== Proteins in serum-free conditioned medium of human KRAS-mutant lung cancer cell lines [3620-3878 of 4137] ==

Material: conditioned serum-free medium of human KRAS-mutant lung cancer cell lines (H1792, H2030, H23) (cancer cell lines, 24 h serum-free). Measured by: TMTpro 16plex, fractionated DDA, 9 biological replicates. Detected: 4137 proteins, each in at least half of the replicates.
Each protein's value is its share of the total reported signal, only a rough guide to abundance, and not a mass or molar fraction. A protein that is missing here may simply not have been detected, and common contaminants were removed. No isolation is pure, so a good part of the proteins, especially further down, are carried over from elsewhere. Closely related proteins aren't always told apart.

3620. Xaa-Pro aminopeptidase 3 (XPNPEP3) | 16 ppm, found in 6 of 9
3621. Chromatin accessibility complex protein 1 (CHRAC1) | 16 ppm
3622. BPTF-associated chromatin complex component 1 (BACC1) | 15 ppm, found in 6 of 9
3623. Fructosamine-3-kinase (FN3K) | 15 ppm
3624. General transcription factor 3C polypeptide 1 (GTF3C1) | 15 ppm, found in 6 of 9
3625. Cystatin-F (CST7) | 15 ppm, found in 6 of 9
3626. Probable ribosome biogenesis protein RLP24 (RSL24D1) | 15 ppm
3627. Conserved oligomeric Golgi complex subunit 3 (COG3) | 15 ppm
3628. Proteasomal ATPase-associated factor 1 (PAAF1) | 15 ppm
3629. Tyrosine-protein kinase BAZ1B (BAZ1B) | 15 ppm
3630. Deoxyribonuclease TATDN3 (TATDN3) | 15 ppm, found in 6 of 9
3631. Mannosyl-oligosaccharide glucosidase (MOGS) | 15 ppm
3632. Coiled-coil domain-containing protein 126 (CCDC126) | 15 ppm, found in 6 of 9
3633. Glutaminase kidney isoform, mitochondrial (GLS) | 15 ppm, found in 6 of 9
3634. Acidic mammalian chitinase (CHIA) | 15 ppm, found in 6 of 9
3635. Pre-rRNA-processing protein TSR2 homolog (TSR2) | 15 ppm, found in 6 of 9
3636. Nuclear cap-binding protein subunit 2 (NCBP2) | 15 ppm
3637. General transcription and DNA repair factor IIH helicase subunit XPD (ERCC2) | 15 ppm
3638. Actin, cytoplasmic 1 (ACTB) | 15 ppm
3639. Ras-related protein Ral-B (RALB) | 15 ppm
3640. Nucleotidyltransferase MB21D2 (MB21D2) | 15 ppm
3641. WASH complex subunit 4 (WASHC4) | 15 ppm, found in 6 of 9
3642. Cytochrome b5 type B (CYB5B) | 15 ppm
3643. DNA-directed RNA polymerase I subunit RPA49 (POLR1E) | 15 ppm
3644. Formin-binding protein 1 (FNBP1) | 15 ppm, found in 6 of 9
3645. Scavenger receptor class B member 1 (SCARB1) | 15 ppm, found in 6 of 9
3646. Protein HEG homolog 1 (HEG1) | 15 ppm, found in 6 of 9
3647. CCR4-NOT transcription complex subunit 10 (CNOT10) | 15 ppm
3648. WW domain-containing adapter protein with coiled-coil (WAC) | 15 ppm, found in 6 of 9
3649. Methyl-CpG-binding protein 2 (MECP2) | 15 ppm, found in 6 of 9
3650. Probable ATP-dependent RNA helicase DHX37 (DHX37) | 15 ppm, found in 6 of 9
3651. CDKN2A-interacting protein (CDKN2AIP) | 15 ppm, found in 6 of 9
3652. Nuclear pore membrane glycoprotein 210 (NUP210) | 15 ppm, found in 6 of 9
3653. LEM domain-containing protein 2 (LEMD2) | 15 ppm, found in 6 of 9
3654. GTP-binding protein 1 (GTPBP1) | 15 ppm, found in 6 of 9
3655. tRNA (adenine(58)-N(1))-methyltransferase catalytic subunit TRMT61A (TRMT61A) | 15 ppm
3656. Complement C1r subcomponent-like protein (C1RL) | 15 ppm, found in 6 of 9
3657. Hyaluronan mediated motility receptor (HMMR) | 15 ppm, found in 6 of 9
3658. Synergin gamma (SYNRG) | 15 ppm, found in 6 of 9
3659. YTH domain-containing family protein 1 (YTHDF1) | 15 ppm
3660. Thioredoxin-like protein 4B (TXNL4B) | 15 ppm, found in 6 of 9
3661. Methylated-DNA--protein-cysteine methyltransferase (MGMT) | 15 ppm
3662. LIM domain-containing protein 1 (LIMD1) | 15 ppm
3663. Microtubule-associated protein tau (MAPT) | 15 ppm
3664. Tetratricopeptide repeat protein 38 (TTC38) | 15 ppm, found in 6 of 9
3665. WD repeat-containing protein 75 (WDR75) | 15 ppm
3666. von Willebrand factor A domain-containing protein 5A (VWA5A) | 15 ppm, found in 6 of 9
3667. Cellular tumor antigen p53 (TP53) | 15 ppm
3668. Tubulin-specific chaperone E (TBCE) | 15 ppm
3669. Dipeptidyl peptidase 4 (DPP4) | 15 ppm
3670. Neurofibromin (NF1) | 15 ppm
3671. Eukaryotic translation initiation factor 2D (EIF2D) | 15 ppm
3672. Costars family protein ABRACL (ABRACL) | 15 ppm
3673. Mediator of RNA polymerase II transcription subunit 29 (MED29) | 15 ppm
3674. Glomulin (GLMN) | 15 ppm, found in 6 of 9
3675. TBC1 domain family member 23 (TBC1D23) | 15 ppm, found in 6 of 9
3676. Tight junction protein 1 (TJP1) | 15 ppm, found in 6 of 9
3677. Serine/threonine-protein kinase 4 (STK4) | 15 ppm, found in 6 of 9
3678. Integrin alpha-4 (ITGA4) | 14 ppm
3679. Melanoma inhibitory activity protein 2 (MIA2) | 14 ppm, found in 6 of 9
3680. Platelet-derived growth factor receptor alpha (PDGFRA) | 14 ppm, found in 6 of 9
3681. Splicing regulator SDE2 (SDE2) | 14 ppm, found in 6 of 9
3682. Zinc finger ZZ-type and EF-hand domain-containing protein 1 (ZZEF1) | 14 ppm, found in 6 of 9
3683. Ras-related protein Rab-21 (RAB21) | 14 ppm
3684. Cytosolic Fe-S cluster assembly factor NUBP1 (NUBP1) | 14 ppm, found in 6 of 9
3685. Kinesin-like protein KIF1B (KIF1B) | 14 ppm, found in 6 of 9
3686. Stromal membrane-associated protein 2 (SMAP2) | 14 ppm, found in 6 of 9
3687. La-related protein 7 (LARP7) | 14 ppm
3688. Regulation of nuclear pre-mRNA domain-containing protein 1A (RPRD1A) | 14 ppm, found in 6 of 9
3689. von Willebrand factor A domain-containing protein 2 (VWA2) | 14 ppm, found in 6 of 9
3690. BTB/POZ domain-containing protein KCTD12 (KCTD12) | 14 ppm, found in 6 of 9
3691. Probable RNA polymerase II nuclear localization protein SLC7A6OS (SLC7A6OS) | 14 ppm
3692. Enhancer of mRNA-decapping protein 3 (EDC3) | 14 ppm, found in 6 of 9
3693. Tenascin-X (TNXB) | 14 ppm, found in 6 of 9
3694. Beta-1,3-galactosyl-O-glycosyl-glycoprotein beta-1,6-N-acetylglucosaminyltransferase 3 (GCNT3) | 14 ppm, found in 6 of 9
3695. Interleukin-13 receptor subunit alpha-1 (IL13RA1) | 14 ppm, found in 6 of 9
3696. Bublin coiled-coil protein (BBLN) | 14 ppm
3697. Cyclin-A2 (CCNA2) | 14 ppm
3698. Sodium/potassium-transporting ATPase subunit gamma (FXYD2) | 14 ppm
3699. Protein YIPF4 (YIPF4) | 14 ppm, found in 6 of 9
3700. 3-oxoacyl-[acyl-carrier-protein] synthase, mitochondrial (OXSM) | 14 ppm, found in 6 of 9
3701. Matrix-remodeling-associated protein 7 (MXRA7) | 14 ppm
3702. Pericentriolar material 1 protein (PCM1) | 14 ppm, found in 6 of 9
3703. Metastasis-suppressor KiSS-1 (KISS1) | 14 ppm, found in 6 of 9
3704. DNA replication complex GINS protein PSF2 (GINS2) | 14 ppm
3705. RalBP1-associated Eps domain-containing protein 1 (REPS1) | 14 ppm, found in 6 of 9
3706. Peroxisomal acyl-coenzyme A oxidase 1 (ACOX1) | 14 ppm, found in 6 of 9
3707. Dihydropyrimidinase-related protein 1 (CRMP1) | 14 ppm, found in 6 of 9
3708. Neuropeptide W (NPW) | 14 ppm
3709. Dolichyl-diphosphooligosaccharide--protein glycosyltransferase subunit 2 (RPN2) | 14 ppm
3710. Actin-binding LIM protein 1 (ABLIM1) | 14 ppm, found in 6 of 9
3711. Protein eva-1 homolog B (EVA1B) | 14 ppm
3712. Alkaline phosphatase, placental type (ALPP) | 14 ppm
3713. Syntaxin-3 (STX3) | 14 ppm
3714. Brefeldin A-inhibited guanine nucleotide-exchange protein 2 (ARFGEF2) | 14 ppm
3715. PIH1 domain-containing protein 1 (PIH1D1) | 14 ppm, found in 6 of 9
3716. DnaJ homolog subfamily C member 1 (DNAJC1) | 14 ppm
3717. Protein 4.1 (EPB41) | 14 ppm
3718. Protein tyrosine phosphatase type IVA 2 (PTP4A2) | 14 ppm, found in 6 of 9
3719. Receptor tyrosine-protein kinase erbB-3 (ERBB3) | 14 ppm, found in 6 of 9
3720. B-cell CLL/lymphoma 9-like protein (BCL9L) | 14 ppm, found in 6 of 9
3721. Mitogen-activated protein kinase kinase kinase 20 (MAP3K20) | 14 ppm, found in 6 of 9
3722. Elongator complex protein 2 (ELP2) | 14 ppm
3723. Beta-parvin (PARVB) | 14 ppm
3724. Cytoplasmic protein NCK2 (NCK2) | 14 ppm, found in 6 of 9
3725. Acylphosphatase-2 (ACYP2) | 14 ppm
3726. Ubiquitin conjugation factor E4 B (UBE4B) | 14 ppm, found in 6 of 9
3727. Protein MON2 homolog (MON2) | 14 ppm
3728. Nuclear autoantigen Sp-100 (SP100) | 14 ppm
3729. Ribonuclease H2 subunit B (RNASEH2B) | 14 ppm
3730. Exocyst complex component 3 (EXOC3) | 14 ppm, found in 6 of 9
3731. Pyridine nucleotide-disulfide oxidoreductase domain-containing protein 1 (PYROXD1) | 14 ppm, found in 6 of 9
3732. Conserved oligomeric Golgi complex subunit 7 (COG7) | 14 ppm
3733. GA-binding protein alpha chain (GABPA) | 13 ppm, found in 6 of 9
3734. 55 kDa erythrocyte membrane protein (MPP1) | 13 ppm
3735. Dual specificity protein phosphatase 12 (DUSP12) | 13 ppm, found in 6 of 9
3736. BRCA1-A complex subunit RAP80 (UIMC1) | 13 ppm
3737. Ryanodine receptor 3 (RYR3) | 13 ppm
3738. Neuroplastin (NPTN) | 13 ppm, found in 6 of 9
3739. Oxysterol-binding protein-related protein 3 (OSBPL3) | 13 ppm, found in 6 of 9
3740. DNA-directed RNA polymerases I, II, and III subunit RPABC2 (POLR2F) | 13 ppm
3741. Peptide-N(4)-(N-acetyl-beta-glucosaminyl)asparagine amidase (NGLY1) | 13 ppm, found in 6 of 9
3742. 3-ketoacyl-CoA thiolase, peroxisomal (ACAA1) | 13 ppm
3743. Kinesin heavy chain isoform 5C (KIF5C) | 13 ppm
3744. Activating signal cointegrator 1 complex subunit 2 (ASCC2) | 13 ppm
3745. Tumor necrosis factor receptor superfamily member 1B (TNFRSF1B) | 13 ppm, found in 6 of 9
3746. FERM, ARHGEF and pleckstrin domain-containing protein 1 (FARP1) | 13 ppm, found in 6 of 9
3747. Importin-8 (IPO8) | 13 ppm
3748. Target of Nesh-SH3 (ABI3BP) | 13 ppm, found in 6 of 9
3749. Ribosome biogenesis protein NSA2 homolog (NSA2) | 13 ppm, found in 6 of 9
3750. Metal cation symporter ZIP14 (SLC39A14) | 13 ppm
3751. Catenin alpha-2 (CTNNA2) | 13 ppm
3752. Uncharacterized protein C9orf40 (C9orf40) | 13 ppm
3753. EKC/KEOPS complex subunit TPRKB (TPRKB) | 13 ppm, found in 6 of 9
3754. Serine protease inhibitor Kazal-type 4 (SPINK4) | 13 ppm
3755. Box C/D snoRNA protein 1 (ZNHIT6) | 13 ppm
3756. A-kinase anchor protein 8-like (AKAP8L) | 13 ppm
3757. Protocadherin gamma-A2 (PCDHGA2) | 13 ppm, found in 6 of 9
3758. Prenylcysteine oxidase 1 (PCYOX1) | 13 ppm
3759. Synaptojanin-2-binding protein (SYNJ2BP) | 13 ppm
3760. Guanine nucleotide-binding protein subunit alpha-13 (GNA13) | 13 ppm, found in 6 of 9
3761. Hepatocyte growth factor (HGF) | 13 ppm, found in 6 of 9
3762. E3 ubiquitin-protein transferase MAEA (MAEA) | 13 ppm, found in 6 of 9
3763. Probable ATP-dependent RNA helicase DDX41 (DDX41) | 13 ppm
3764. Transcription initiation factor TFIID subunit 10 (TAF10) | 13 ppm
3765. Golgi phosphoprotein 3 (GOLPH3) | 13 ppm
3766. U6 snRNA-associated Sm-like protein LSm1 (LSM1) | 13 ppm
3767. Cysteine and histidine-rich protein 1 (CYHR1) | 13 ppm
3768. Ribonuclease P protein subunit p29 (POP4) | 13 ppm, found in 6 of 9
3769. Midasin (MDN1) | 13 ppm, found in 6 of 9
3770. Mitochondrial fission 1 protein (FIS1) | 13 ppm
3771. Cyclin-dependent kinases regulatory subunit 2 (CKS2) | 13 ppm
3772. Protein regulator of cytokinesis 1 (PRC1) | 13 ppm
3773. Ribosome biogenesis protein NOP53 (NOP53) | 13 ppm
3774. (Bos taurus) 46 kDa protein (ENSEMBL:ENSBTAP00000023402) | 13 ppm, found in 6 of 9
3775. Cytochrome b-c1 complex subunit 7 (UQCRB) | 13 ppm
3776. Serine/threonine-protein kinase 3 (STK3) | 12 ppm
3777. CD276 antigen (CD276) | 12 ppm, found in 6 of 9
3778. Signal-regulatory protein beta-1 (SIRPB1) | 12 ppm
3779. Pre-mRNA-splicing factor SYF2 (SYF2) | 12 ppm, found in 6 of 9
3780. RAC-alpha serine/threonine-protein kinase (AKT1) | 12 ppm, found in 6 of 9
3781. Alpha-globin transcription factor CP2 (TFCP2) | 12 ppm
3782. Uveal autoantigen with coiled-coil domains and ankyrin repeats (UACA) | 12 ppm
3783. Triacylglycerol hydrolase DDHD2 (DDHD2) | 12 ppm, found in 6 of 9
3784. Hypoxia-inducible factor 1-alpha inhibitor (HIF1AN) | 12 ppm
3785. Collagen alpha-6(IV) chain (COL4A6) | 12 ppm, found in 6 of 9
3786. Lysine-rich nucleolar protein 1 (KNOP1) | 12 ppm
3787. SPRY domain-containing protein 4 (SPRYD4) | 12 ppm, found in 6 of 9
3788. Chondroitin sulfate synthase 2 (CHPF) | 12 ppm, found in 6 of 9
3789. Villin-1 (VIL1) | 12 ppm
3790. Tapasin (TAPBP) | 12 ppm, found in 6 of 9
3791. Sorting nexin-8 (SNX8) | 12 ppm
3792. Synaptopodin (SYNPO) | 12 ppm, found in 6 of 9
3793. Elongation factor-like GTPase 1 (EFL1) | 12 ppm
3794. Thyroid receptor-interacting protein 11 (TRIP11) | 12 ppm, found in 6 of 9
3795. RUN and FYVE domain-containing protein 1 (RUFY1) | 12 ppm
3796. Zinc finger C3HC-type protein 1 (ZC3HC1) | 12 ppm, found in 6 of 9
3797. Nuclear pore complex protein Nup205 (NUP205) | 12 ppm
3798. PHD finger protein 14 (PHF14) | 12 ppm
3799. Ras-related GTP-binding protein C (RRAGC) | 12 ppm
3800. Ankyrin repeat domain-containing protein 17 (ANKRD17) | 12 ppm, found in 6 of 9
3801. Rho-related GTP-binding protein RhoC (RHOC) | 12 ppm
3802. Serine/threonine-protein kinase RIO2 (RIOK2) | 12 ppm, found in 6 of 9
3803. START domain-containing protein 10 (STARD10) | 12 ppm, found in 6 of 9
3804. Cytochrome c1, heme protein, mitochondrial (CYC1) | 12 ppm, found in 6 of 9
3805. Polypeptide N-acetylgalactosaminyltransferase 6 (GALNT6) | 12 ppm, found in 6 of 9
3806. Homer protein homolog 1 (HOMER1) | 12 ppm, found in 6 of 9
3807. Serum amyloid A-2 protein (SAA2) | 12 ppm, found in 6 of 9
3808. Transcriptional repressor CTCF (CTCF) | 12 ppm
3809. Anaphase-promoting complex subunit 16 (ANAPC16) | 12 ppm
3810. Rab proteins geranylgeranyltransferase component A 2 (CHML) | 12 ppm, found in 6 of 9
3811. Junctional adhesion molecule C (JAM3) | 12 ppm, found in 6 of 9
3812. Misshapen-like kinase 1 (MINK1) | 12 ppm
3813. Egl nine homolog 1 (EGLN1) | 12 ppm, found in 6 of 9
3814. DNA methyltransferase 1-associated protein 1 (DMAP1) | 12 ppm
3815. ATP-dependent RNA helicase DDX55 (DDX55) | 12 ppm, found in 6 of 9
3816. Angiotensin-converting enzyme (ACE) | 12 ppm, found in 6 of 9
3817. Alpha-mannosidase 2x (MAN2A2) | 12 ppm, found in 6 of 9
3818. Ensconsin (MAP7) | 12 ppm, found in 6 of 9
3819. Protein mago nashi homolog (MAGOH) | 12 ppm, found in 6 of 9
3820. Ras-related C3 botulinum toxin substrate 2 (RAC2) | 12 ppm, found in 6 of 9
3821. TBC1 domain family member 10B (TBC1D10B) | 12 ppm
3822. Endoplasmic reticulum protein SC65 (P3H4) | 11 ppm, found in 6 of 9
3823. Cytospin-B (SPECC1) | 11 ppm, found in 6 of 9
3824. Transmembrane 9 superfamily member 3 (TM9SF3) | 11 ppm, found in 6 of 9
3825. Translation machinery-associated protein 16 (TMA16) | 11 ppm
3826. Cleavage stimulation factor subunit 2 tau variant (CSTF2T) | 11 ppm, found in 6 of 9
3827. Cyclin-dependent kinase 5 (CDK5) | 11 ppm
3828. Exocyst complex component 1 (EXOC1) | 11 ppm
3829. N(6)-adenosine-methyltransferase catalytic subunit METTL3 (METTL3) | 11 ppm
3830. Pleckstrin homology-like domain family B member 1 (PHLDB1) | 11 ppm, found in 6 of 9
3831. NADH dehydrogenase [ubiquinone] 1 alpha subcomplex subunit 5 (NDUFA5) | 11 ppm
3832. Zinc finger and BTB domain-containing protein 7A (ZBTB7A) | 11 ppm, found in 6 of 9
3833. Heterogeneous nuclear ribonucleoprotein Q (SYNCRIP) | 11 ppm
3834. Kinesin-like protein KIF21A (KIF21A) | 11 ppm
3835. SLIT-ROBO Rho GTPase-activating protein 1 (SRGAP1) | 11 ppm, found in 6 of 9
3836. Centromere protein V (CENPV) | 11 ppm, found in 6 of 9
3837. H/ACA ribonucleoprotein complex non-core subunit NAF1 (NAF1) | 11 ppm
3838. NFATC2-interacting protein (NFATC2IP) | 11 ppm, found in 6 of 9
3839. DCC-interacting protein 13-beta (APPL2) | 11 ppm
3840. Serine protease inhibitor Kazal-type 1 (SPINK1) | 11 ppm
3841. General transcription and DNA repair factor IIH helicase/translocase subunit XPB (ERCC3) | 11 ppm, found in 6 of 9
3842. Intercellular adhesion molecule 5 (ICAM5) | 11 ppm
3843. Fibronectin (FN1) | 11 ppm
3844. Rab3 GTPase-activating protein non-catalytic subunit (RAB3GAP2) | 11 ppm, found in 6 of 9
3845. Vacuolar protein sorting-associated protein 4A (VPS4A) | 11 ppm, found in 6 of 9
3846. DnaJ homolog subfamily C member 17 (DNAJC17) | 11 ppm
3847. Transmembrane 9 superfamily member 1 (TM9SF1) | 11 ppm, found in 6 of 9
3848. Huntingtin (HTT) | 11 ppm, found in 6 of 9
3849. Guanine nucleotide-binding protein G(I)/G(S)/G(O) subunit gamma-11 (GNG11) | 11 ppm, found in 6 of 9
3850. tRNA-dihydrouridine(20) synthase [NAD(P)+]-like (DUS2) | 11 ppm
3851. Cyclic AMP-dependent transcription factor ATF-2 (ATF2) | 11 ppm, found in 6 of 9
3852. Probable ATP-dependent RNA helicase DDX20 (DDX20) | 11 ppm, found in 6 of 9
3853. Gamma-tubulin complex component 3 (TUBGCP3) | 11 ppm
3854. Abl interactor 2 (ABI2) | 11 ppm, found in 6 of 9
3855. mRNA-decapping enzyme 1A (DCP1A) | 11 ppm, found in 6 of 9
3856. N-terminal kinase-like protein (SCYL1) | 11 ppm
3857. Partitioning defective 3 homolog (PARD3) | 11 ppm
3858. TBC1 domain family member 4 (TBC1D4) | 11 ppm
3859. Non-POU domain-containing octamer-binding protein (NONO) | 11 ppm
3860. Nucleoporin p58/p45 (NUP58) | 11 ppm, found in 6 of 9
3861. Galectin-7 (LGALS7) | 11 ppm, found in 6 of 9
3862. Receptor-type tyrosine-protein phosphatase zeta (PTPRZ1) | 11 ppm
3863. Contactin-associated protein-like 3B (CNTNAP3B) | 11 ppm, found in 6 of 9
3864. Mitochondrial enolase superfamily member 1 (ENOSF1) | 11 ppm
3865. ATPase family AAA domain-containing protein 3B (ATAD3B) | 11 ppm, found in 6 of 9
3866. Reticulon-4 receptor (RTN4R) | 11 ppm
3867. Tudor-interacting repair regulator protein (NUDT16L1) | 11 ppm
3868. POTE ankyrin domain family member J (POTEJ) | 11 ppm, found in 6 of 9
3869. Spermatid perinuclear RNA-binding protein (STRBP) | 11 ppm, found in 6 of 9
3870. PCI domain-containing protein 2 (PCID2) | 10 ppm, found in 6 of 9
3871. Alpha-(1,6)-fucosyltransferase (FUT8) | 10 ppm, found in 6 of 9
3872. Microfibril-associated glycoprotein 4 (MFAP4) | 10 ppm, found in 6 of 9
3873. Galectin-related protein (LGALSL) | 10 ppm, found in 6 of 9
3874. Vacuolar protein sorting-associated protein 28 homolog (VPS28) | 10 ppm
3875. Epithelial splicing regulatory protein 1 (ESRP1) | 10 ppm, found in 6 of 9
3876. Aldo-keto reductase family 1 member C4 (AKR1C4) | 10 ppm
3877. Cytochrome b-c1 complex subunit 1, mitochondrial (UQCRC1) | 10 ppm, found in 6 of 9
3878. Ephrin type-B receptor 3 (EPHB3) | 10 ppm, found in 6 of 9